Mus musculus 7SK snRNA methylphosphate capping enzyme (Mepce)

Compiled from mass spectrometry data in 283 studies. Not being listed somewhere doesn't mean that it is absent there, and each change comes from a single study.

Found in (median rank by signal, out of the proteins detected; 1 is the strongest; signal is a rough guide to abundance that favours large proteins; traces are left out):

• bone marrow inflammatory monocytes — rank 1400 of 6700 (1 study)
• ML-1 cells — rank 1500 of 7000 (1 study)
• E0771 cells — rank 1400 of 6000 (1 study)
• neural stem cells — rank 1400 of 4000 (3 studies, 840 to 2800)
• activated CD4+ T cells — rank 1500 of 4600 (2 studies, 1400 to 1600)
• naive CD4+ T cells — rank 1400 of 4200 (2 studies, 1000 to 1800)
• lymph node T cells — rank 1900 of 7000 (1 study)
• B cells — rank 1900 of 6800 (2 studies, 1300 to 2400)
• inhibitory forebrain neurons — rank 1500 of 3800 (1 study)
• kidney medullary cells — rank 1600 of 4200 (1 study)
• Pfa1 embryonic fibroblasts — rank 1400 of 2800 (1 study)
• blood progenitor cells — rank 2500 of 8300 (1 study)
• T cells — rank 2200 of 6800 (2 studies, 1800 to 2700)
• pluripotent stem cells — rank 2300 of 7000 (1 study)
• KP-1 cells — rank 1700 of 3600 (1 study)
• mIMCD-3 cells — rank 2000 of 5100 (2 studies, 1400 to 2500)
• Pfa1 cells — rank 1800 of 4100 (1 study)
• preMegE bone marrow progenitors — rank 1900 of 4200 (1 study)
• CD4+ T cells — rank 2500 of 7100 (7 studies, 1900 to 3100)
• B16-F10 cells — rank 2500 of 7400 (1 study)
• oocytes — rank 2100 of 4700 (2 studies, 1300 to 2800)
• BMA3.1A7 cells — rank 2200 of 5500 (1 study)
• preCFU-E bone marrow progenitors — rank 2000 of 4400 (1 study)
• thymus — rank 2700 of 7800 (3 studies, 1800 to 3000)
• activated B cells — rank 2700 of 7800 (2 studies, 2600 to 2800)
• anterior presomitic mesoderm — rank 2600 of 7500 (1 study)
• glomeruli — rank 3000 of 9700 (1 study)
• somites — rank 2700 of 7500 (1 study)
• lineage-negative bone marrow cells — rank 2000 of 4000 (1 study)
• immortalized bone marrow-derived macrophages — rank 2400 of 5700 (2 studies, 2300 to 2400)
• induced regulatory T cells — rank 1900 of 3800 (1 study)
• posterior presomitic mesoderm — rank 2700 of 7400 (1 study)
• mast cells — rank 2600 of 6600 (1 study)
• MutuDC cells — rank 2600 of 6400 (1 study)
• MH22a cells — rank 2600 of 6300 (1 study)
• NIH-3T3 cells — rank 2600 of 6200 (4 studies, 2500 to 3400)
• γδT17 cells — rank 2600 of 6100 (1 study)
• liver sinusoidal endothelial cells — rank 2700 of 6500 (1 study)
• MII oocytes — rank 2400 of 5200 (2 studies, 2000 to 2800)
• spleen B cells — rank 2500 of 5900 (2 studies, 2500 to 2600)
• activated splenocytes — rank 2400 of 5000 (1 study)
• muscle stem cells — rank 2600 of 5900 (2 studies, 2400 to 2700)
• retinal progenitor cells — rank 2300 of 4700 (1 study)
• CD8+ T cells — rank 2800 of 6700 (12 studies, middle half 2300 to 3000)
• MPC3 cells — rank 1700 of 2500 (1 study)
• C2C12 cells — rank 2900 of 7200 (1 study)
• J774A.1 cells — rank 2600 of 5900 (1 study)
• Th2 cells — rank 2900 of 7200 (2 studies, 2400 to 3400)
• retina — rank 2800 of 6500 (4 studies, 920 to 4700)
• colon epithelium (Mus musculus with Citrobacter rodentium) — rank 2700 of 6300 (1 study)
• neuroblastoma tumor — rank 3100 of 8200 (2 studies, 2800 to 3400)
• naive CD8+ T cells — rank 2400 of 4700 (2 studies, 2200 to 2500)
• tenocytes — rank 2700 of 6200 (1 study)
• embryo head — rank 3000 of 7400 (1 study)
• bone marrow pro/pre-B cells — rank 2300 of 4200 (1 study)
• microglia — rank 2900 of 6700 (6 studies, 2100 to 3500)
• natural killer cells — rank 2400 of 4600 (1 study)
• spinal cord stem cell cultures — rank 2500 of 4900 (1 study)
• NSC-34 cells — rank 2900 of 6300 (1 study)
• large intestine — rank 3100 of 7300 (1 study)
• marginal zone B cells — rank 2500 of 4900 (1 study)
• splenic marginal zone B cells — rank 2500 of 4900 (1 study)
• late 1-cell embryo — rank 2600 of 5200 (2 studies, 2600 to 2700)
• blood basophils — rank 2200 of 3700 (1 study)
• MEF cells — rank 2600 of 5100 (1 study)
• spermatocytes — rank 3100 of 7000 (1 study)
• Hoxb8 progenitor cells — rank 2500 of 4800 (1 study)
• brown adipose tissue — rank 2700 of 5300 (2 studies, 700 to 4600)
• GT1-7 cells — rank 2400 of 4200 (1 study)
• ovary — rank 3100 of 6900 (2 studies, 2300 to 3800)
• AML cells — rank 2800 of 5600 (1 study)
• RAW264.7 cells — rank 2700 of 5300 (3 studies, 2300 to 3700)
• fibroblasts — rank 3000 of 6400 (2 studies, 2100 to 3800)
• pre-B cells — rank 2100 of 3100 (1 study)
• late 2-cell embryo — rank 2700 of 5200 (2 studies, 2500 to 2900)
• podocytes — rank 3200 of 7400 (1 study)
• intestinal organoids — rank 2800 of 5300 (2 studies, 2600 to 2900)
• embryonic stem cells — rank 2700 of 5200 (19 studies, middle half 2600 to 3000)
• KPK cells — rank 2300 of 3700 (1 study)
• leukemia stem cells — rank 3000 of 6100 (2 studies, 2300 to 3700)
• cancer-associated fibroblasts — rank 2900 of 5500 (1 study)
• LM3 cells — rank 3000 of 5800 (1 study)
• cytotoxic T cells — rank 3200 of 6600 (5 studies, 2700 to 3400)
• peritoneal mast cells — rank 2700 of 4700 (1 study)
• small cell lung cancer cells — rank 3000 of 5700 (1 study)
• lung adenocarcinoma cells — rank 2900 of 5500 (1 study)
• lung tumor — rank 2600 of 4400 (1 study)
• spermatogonia — rank 3000 of 5900 (2 studies, 2100 to 4000)
• forebrain — rank 3400 of 7600 (1 study)
• Neuro-2a cells — rank 3300 of 6900 (3 studies, 2200 to 3600)
• bone marrow monocytes — rank 2500 of 4100 (1 study)
• IMG microglial cells — rank 3500 of 7700 (2 studies, 3400 to 3600)
• forebrain excitatory neurons — rank 2700 of 4700 (1 study)
• cortical neurons (Mus musculus with West Nile virus) — rank 2800 of 4800 (1 study)
• colon epithelial cells — rank 3100 of 5800 (4 studies, 2700 to 3700)
• embryo — rank 3100 of 5700 (1 study)
• lung — rank 4000 of 9100 (3 studies, 2900 to 4100)
• LLC cells — rank 3100 of 5500 (1 study)
• hepatoma cells — rank 3900 of 8600 (1 study)
• peritoneal exudate cells — rank 2900 of 4700 (1 study)
• pancreatic islets — rank 3900 of 8400 (3 studies, 3800 to 4000)
• bone marrow — rank 3700 of 7600 (2 studies, 3400 to 4000)
• hematopoietic progenitor cells — rank 3400 of 6600 (1 study)
• mini-oocytes — rank 3300 of 6000 (1 study)
• spleen — rank 3800 of 7800 (8 studies, middle half 3700 to 4000)
• bone marrow neutrophils — rank 2800 of 4200 (1 study)
• spinal cord macrophages — rank 4000 of 8400 (1 study)
• N9 microglia — rank 3500 of 6300 (1 study)
• head — rank 3300 of 5800 (1 study)
• embryonic fibroblasts — rank 3600 of 6600 (14 studies, middle half 2700 to 4300)
• B16 cells — rank 3300 of 5600 (1 study)
• primary neurons — rank 4200 of 9200 (1 study)
• CLU177 cells — rank 2900 of 4100 (1 study)
• neocortex — rank 3200 of 5100 (1 study)
• Th17 cells — rank 3500 of 6000 (1 study)
• liver — rank 3600 of 6400 (17 studies, middle half 3100 to 4300)
• lung fibroblasts — rank 3800 of 7100 (1 study)
• gastruloids — rank 3300 of 5500 (1 study)
• small intestine epithelium — rank 3100 of 4900 (1 study)
• bone marrow-derived macrophages — rank 3600 of 6300 (4 studies, 2400 to 4400)
• astrocytes — rank 3800 of 6800 (2 studies, 3700 to 3900)
• femur — rank 3600 of 6200 (1 study)
• soleus muscle — rank 3200 of 4800 (1 study)
• Ba/F3 cells — rank 3400 of 5300 (2 studies)
• embryonic cerebral cortex — rank 3700 of 6200 (2 studies, 3400 to 4000)
• hepatocytes — rank 4000 of 7100 (2 studies, 2800 to 5100)
• Hepa 1-6 cells — rank 3700 of 6100 (2 studies, 2800 to 4600)
• kidney — rank 3700 of 6000 (7 studies, 1300 to 5200)
• cardiac outflow tract — rank 3800 of 6200 (1 study)
• jejunum — rank 4200 of 7600 (2 studies, 3600 to 4800)
• spinal cord neural stem cells — rank 3500 of 5400 (1 study)
• small intestine — rank 3500 of 5200 (1 study)
• BV-2 cells — rank 3800 of 6200 (3 studies, 2600 to 4100)
• pancreatic cancer cells — rank 4100 of 7100 (1 study)
• bEnd.3 cells — rank 3700 of 5600 (1 study)
• colon — rank 4700 of 8800 (3 studies, 3100 to 5900)
• glomerulus — rank 4000 of 6300 (3 studies, 2000 to 4500)
• neural retina — rank 4000 of 6200 (2 studies, 3100 to 4900)
• round spermatids — rank 4200 of 7000 (1 study)
• visceral adipose tissue — rank 4700 of 8700 (1 study)
• subcutaneous adipose tissue — rank 4700 of 8700 (1 study)
• kidney tubules — rank 3900 of 6100 (2 studies, 3700 to 4200)
• distal colon — rank 3900 of 6000 (1 study)
• cerebral cortex — rank 4500 of 7700 (2 studies, 4100 to 5000)
• spinal cord — rank 4300 of 6900 (1 study)
• proximal colon — rank 4000 of 5900 (1 study)
• striatum — rank 4900 of 8800 (1 study)
• primary myoblasts — rank 4100 of 6000 (1 study)
• cortical neurons — rank 4400 of 6900 (3 studies, 1700 to 4800)
• stomach — rank 4500 of 7100 (1 study)
• brain — rank 4600 of 7400 (5 studies, 2400 to 5300)
• hippocampus — rank 4200 of 6300 (2 studies, 2900 to 5600)
• CGR8 cells — rank 4100 of 6000 (1 study)
• ileum — rank 4200 of 6100 (1 study)
• pelvis — rank 4200 of 6100 (1 study)
• gonadal adipose tissue — rank 4400 of 6400 (1 study)
• forearm bone — rank 4400 of 6400 (1 study)
• testis — rank 5100 of 8400 (3 studies, 4100 to 5200)
• cerebellum — rank 4600 of 6700 (4 studies, 3600 to 4800)
• thalamus — rank 5300 of 8800 (1 study)
• brain endothelial cells — rank 4900 of 7200 (1 study)
• cultured microglia — rank 4900 of 7000 (1 study)
• intestinal epithelial cells — rank 5000 of 7300 (1 study)
• kidney glomerulus — rank 5500 of 8800 (1 study)
• intestine — rank 5500 of 8000 (1 study)
• hippocampal neurons — rank 5500 of 8000 (1 study)

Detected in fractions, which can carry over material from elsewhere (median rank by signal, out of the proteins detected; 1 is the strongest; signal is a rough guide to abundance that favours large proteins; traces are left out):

• C2C12 cells, nucleus — rank 980 of 5800 (1 study)
• cerebral cortex, cytosol — rank 2100 of 8200 (1 study)
• embryonic stem cells, nucleus — rank 2000 of 6700 (1 study)
• embryonic stem cells, chromatin — rank 2300 of 7900 (1 study)
• hippocampus, cytosol — rank 2300 of 7800 (1 study)

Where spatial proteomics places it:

• nucleus — liver, RAW264.7 cells

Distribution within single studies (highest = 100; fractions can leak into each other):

• thymus 100, spleen 41
• microglia 100, BV-2 cells 39, cultured microglia 17

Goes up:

• mouse embryonic fibroblast (MEF) cells | osmotic stress (sucrose 450 mosm/L, 24 h) vs control medium, both mock transfected | 2x (n=5)
• mouse embryonic fibroblast (MEF) cells | osmotic stress (sucrose 450 mosm/L, 24 h) vs control medium, both Bpgm knockdown | 2.1x (n=5)
• primary hepatocytes isolated from liver of adult male C57BL/6NTac mice and 2D-cultured vs liver of adult male C57BL/6NTac mice | 24 h 2D culture of primary hepatocytes vs whole liver | 7.6x (n=8)

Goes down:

• cytoplasmic fraction of bone marrow cells from INR leukemic mice co-cultured with bone marrow endothelial cells | Compound 27 Elovl1 inhibitor (5 days) vs vehicle | 1.6x (n=3)
• brain of C57BL/6J mice | 4 weeks vs 1 week of age | 1.5x (n=9)
• primary CD4+ T cells from mice transduced with an empty vector | CD3/CD28 activation for 48 h vs non-stimulated, empty vector | 1.5x (n=4)
• EpCAM+ colonic epithelial cells sorted from distal colon of C57BL/6 mice | CRM12 C. rodentium-attached cells (6 dpi) vs uninfected | 1.3x (n=3)
• kidney of C57BL/6J mice | 4 weeks vs 1 week of age | 1.8x (n=10)
• mouse oocytes and preimplantation embryos | late 1-cell embryo vs MII oocyte | 1.5x (n=3)
• cultured primary mouse mast cells | IgE, IL-4 and IL-33 vs untreated | 1.8x (n=4)
• oocytes isolated from mouse ovaries | postnatal day 15 vs day 10 | 2.3x (n=6)
• pancreatic islets of female mice | beta-cell Vps41 knockout vs floxed control | 1.6x (n=3)
• mouse RAW264.7 macrophage cell line | IFN-γ and LPS (24 h) vs untreated | 2.1x (n=3, technical repeats)

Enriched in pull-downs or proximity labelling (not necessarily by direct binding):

• lysates of differentiated mouse CAD cells | TRAK RNA probe pull-down vs FLUC RNA probe pull-down | 2.6x (n=4)
• BioID streptavidin pull-downs from cultured mouse cortical neurons | MECP2 BioID pull-down vs luciferase BioID control | 2.3x (n=3)
• streptavidin pull-downs of biotin-tetrazine clicked proteins from mouse DC2.4 dendritic cells | 10 µM sterculic acid vs vehicle, no LPS | 2x (n=3)
• streptavidin pull-downs from L3-L5 dorsal root ganglia of adult mice fed biotin water | Advillin-Cre TurboID vs Cre-negative control, both given biotin water | quantified only in TurboID neurons (n=8)
• lysates of differentiated mouse Neuro-2a cells | TRAK RNA probe pull-down vs FLUC RNA probe pull-down | 3.3x (n=4)
• streptavidin pull-downs with biotinylated RNA oligonucleotides from lysate of mouse NSC-34 cells | Biotin-pd7SK pull-down vs scrambled Biotin-scr control | 260x (n=3)
• Cplx4 peptide affinity purifications from detergent extracts of adult mouse retina | wild-type Cplx4 peptide pull-down vs SNARE-binding-deficient mutant Cplx4 peptide pull-down | 2x (n=6, technical repeats)

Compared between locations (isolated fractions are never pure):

• Mus musculus nuclear extract | kidney vs liver, ZT4 | 1.9x lower (n=3)
• Mus musculus | thymus vs spleen | 2x higher (n=3)

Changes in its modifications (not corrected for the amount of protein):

• S126 phosphorylation (Q8K3A9): 3T3-L1 adipocytes differentiated in culture from fibroblasts | BCNU and auranofin (2 h) vs untreated, both without insulin | 3.5x higher (n=4)
• S126 phosphorylation (Q8K3A9): 3T3-L1 adipocytes differentiated in culture from fibroblasts | insulin stimulation vs no insulin, both untreated | 14x higher (n=4)
• S126 phosphorylation (Q8K3A9): mouse 3T3-L1 adipocytes differentiated in culture | insulin (100 nM, 10 min) vs no insulin, in control cells | 8.6x higher (n=6)
• S126 phosphorylation (Q8K3A9): mouse 3T3-L1 adipocytes differentiated in culture | insulin (100 nM, 10 min) vs no insulin, in dexamethasone-treated cells | 8.5x higher (n=4)
• S126 phosphorylation (Q8K3A9): mouse 3T3-L1 adipocytes differentiated in culture | insulin (100 nM, 10 min) vs no insulin, in MPQ-treated cells | 13x higher (n=4)
• S126 phosphorylation (Q8K3A9): mouse 3T3-L1 adipocytes differentiated in culture | insulin (100 nM, 10 min) vs no insulin, in antimycin A-treated cells | 4.6x higher (n=4)
• S126 phosphorylation (Q8K3A9): mouse 3T3-L1 adipocytes differentiated in culture | chronic insulin vs untreated, both insulin-stimulated | 4.1x lower (n=4)
• S126 phosphorylation (Q8K3A9): mouse Ba/F3 pro-B cells expressing JAK2 | JAK2 V617F vs wild-type JAK2, both untreated | 2.1x higher (n=4)
• S126 phosphorylation (Q8K3A9): mouse Ba/F3 pro-B cells expressing JAK2 | EPO vs untreated, wild-type JAK2 | 2.7x higher (n=4)
• S126 phosphorylation (Q8K3A9): mouse Ba/F3 pro-B cells expressing JAK2 | ruxolitinib and EPO vs EPO alone, wild-type JAK2 | 2.4x lower (n=4)
• S126 phosphorylation (Q8K3A9): ULK1/ULK2 double knockout mouse embryonic fibroblasts | HBSS starvation (1 h) vs fed DMEM, in ULK1-re-expressing cells | 2.5x lower (n=5)
• S126 phosphorylation (Q8K3A9): Erk1-knockout, Erk2-null mouse embryonic stem cells expressing analogue-sensitive Erk2 Q103A and inducible cRAF-ErT2 | 4OHT induction of cRAF-ErT2 (2 h) vs non-induced, both with DMSO | 2.4x higher (n=3)
• S126 phosphorylation (Q8K3A9): hippocampus of adult male C57BL/6N mice | pilocarpine-induced status epilepticus vs mock treatment, both 4 h after, diazepam given to both | 2.3x higher (n=4)
• S126 phosphorylation (Q8K3A9): quiescent primary lung fibroblasts from mice, grown to confluence in culture | 32 °C vs 37 °C, both in 350 mOsm/l medium | 2.1x lower (n=2)
• S150 phosphorylation (Q8K3A9): mouse NMuMG mammary epithelial cells stably expressing the indicated construct | Fgfr2 lacking exon 18 vs full-length Fgfr2 | 2.5x higher (n=4)
• S191 phosphorylation (Q8K3A9): quiescent primary lung fibroblasts from mice, grown to confluence in culture | 450 mOsm/l medium vs 350 mOsm/l control, both at 37 °C | 1.6x higher (n=2)
• S192 phosphorylation (Q8K3A9): hippocampus of adult male C57BL/6N mice | pilocarpine-induced status epilepticus vs mock treatment, both 4 h after, diazepam given to both | 1.3x lower (n=4)
• S192 phosphorylation (Q8K3A9): mouse NMuMG mammary epithelial cells stably expressing the indicated construct | Fgfr2 lacking exon 18 overexpression vs GFP | 2.3x higher (n=4)
• S24 phosphorylation (Q8K3A9): mouse Ba/F3 cells expressing FLT3-ITD with the insertion in the juxtamembrane domain | quizartinib (24 h) vs untreated | 2.7x higher (n=4)
• S307 phosphorylation (Q8K3A9): mouse Ba/F3 cells expressing FLT3-ITD with the insertion in the juxtamembrane domain | quizartinib (24 h) vs untreated | 3.7x higher (n=4)
• T188 phosphorylation (Q8K3A9): ULK1/ULK2 double knockout mouse embryonic fibroblasts | HBSS starvation (1 h) vs fed DMEM, in ULK1-re-expressing cells | 2.1x higher (n=5)
• T188 phosphorylation (Q8K3A9): mouse embryonic stem cells (E14TG2a) differentiated towards epiblast-like cells | 72 h of epiblast-like cell induction vs untreated | 2.1x higher (n=4)
• T188 phosphorylation (Q8K3A9): hippocampus of adult male C57BL/6N mice | pilocarpine-induced status epilepticus vs mock treatment, both 4 h after, diazepam given to both | 1.4x lower (n=4)
• T188 phosphorylation (Q8K3A9): mouse NIH3T3 cell clones stably expressing human Erk1 | day 3 vs day 1 after plating, Erk1 R84S | 2.4x higher (n=3)
• T268 phosphorylation (Q8K3A9): mouse Ba/F3 cells expressing FLT3-ITD with the insertion in the juxtamembrane domain | quizartinib (24 h) vs untreated | 2.4x higher (n=4)